Slc25a19 – Mitochondrial thiamine pyrophosphate carrier in Rattus norvegicus

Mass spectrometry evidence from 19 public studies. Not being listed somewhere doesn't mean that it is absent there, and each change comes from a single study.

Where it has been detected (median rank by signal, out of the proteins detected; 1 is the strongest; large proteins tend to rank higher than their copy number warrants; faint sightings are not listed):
  bone marrow mesenchymal stromal cells; #2100 of 7300 (1 study)
  INS-1E cells; #2900 of 10000 (1 study)
  heart left ventricle; #2000 of 3600 (2 studies, 1500 to 2400)
  heart; #2500 of 5500 (4 studies, 2200 to 3100)
  right ventricle; #2700 of 5300 (1 study)
  left ventricle; #2700 of 5400 (1 study)
  lateral septum; #2400 of 3800 (1 study)
  frontal cortex; #3200 of 6700 (1 study)
  hippocampus; #4300 of 8000 (3 studies, 3500 to 4300)
  left atrium; #3700 of 5600 (1 study)
  right atrium; #4000 of 5700 (1 study)
  spinal cord; #4300 of 6200 (3 studies, 3100 to 5000)
  cultured neuronal cells; #4400 of 6300 (1 study)

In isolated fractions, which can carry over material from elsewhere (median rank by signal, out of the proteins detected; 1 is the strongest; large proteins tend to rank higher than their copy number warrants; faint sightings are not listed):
  INS-1E cells, membranes; #1400 of 9300 (1 study)

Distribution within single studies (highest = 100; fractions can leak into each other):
  right ventricle 100, left ventricle 94, left atrium 44, right atrium 32
  fractions of INS-1E cells: membranes 100, whole 42, nucleus 36

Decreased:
  neonatal rat ventricular myocytes in culture; Tbx18 transduction vs GFP transduction: 1.4-fold (n=5)

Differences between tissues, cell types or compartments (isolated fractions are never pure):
  Rattus norvegicus INS-1E cells; membrane fraction vs total lysate: 2-fold higher (n=3)
  heart tissue of rats; left atrium vs left ventricle: 2.1-fold lower (n=3)
  heart tissue of rats; right atrium vs right ventricle: 3.1-fold lower (n=3)